Title: NF-kappa-B inhibitor zeta (NFKBIZ) in Homo sapiens [Q9BYH8]

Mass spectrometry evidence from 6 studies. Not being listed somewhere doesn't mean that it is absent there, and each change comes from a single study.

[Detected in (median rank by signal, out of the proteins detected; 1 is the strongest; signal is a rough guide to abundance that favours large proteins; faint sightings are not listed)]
• RC-K8 cells | no. 4600 of 7800 (1 study)
• luminal progenitor cells | no. 4000 of 5800 (1 study)
• THP-1 macrophages (Homo sapiens with Vaccinia virus) | no. 5000 of 7200 (1 study)

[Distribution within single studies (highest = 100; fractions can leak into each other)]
• BT-549 cells 100, HCC1937 cells 43, HCC1954 cells 43, HCC1569 cells 35, down to LCC2 cells 31
• SUM149PT cells 100, BT-20 cells 29, HCC1419 cells 28, HCC1143 cells 25, down to T47D cells 17

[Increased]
• ancestral SARS-CoV-2 (7 days) vs not infected [human Calu-3 lung adenocarcinoma cells]: 1.8× (n=3)
• alpha variant SARS-CoV-2 (7 days) vs not infected [human Calu-3 lung adenocarcinoma cells]: 2× (n=3)
• LPS (6 h) vs unstimulated [human iPSC-derived macrophages (KOLF2 line) differentiated in culture]: 3.3× (n=3)
• MVA infection (4 h) vs mock-infected (4 h) [PMA-differentiated human THP-1 macrophages]: 16× (n=2)
• MVA infection (12 h) vs mock-infected (12 h) [PMA-differentiated human THP-1 macrophages]: 32× (n=2)
• MVA infection with cytosine arabinoside (12 h) vs mock-infected (12 h) [PMA-differentiated human THP-1 macrophages]: 44× (n=2)
• heat-inactivated MVA (12 h) vs mock-infected (12 h) [PMA-differentiated human THP-1 macrophages]: 8.3× (n=2)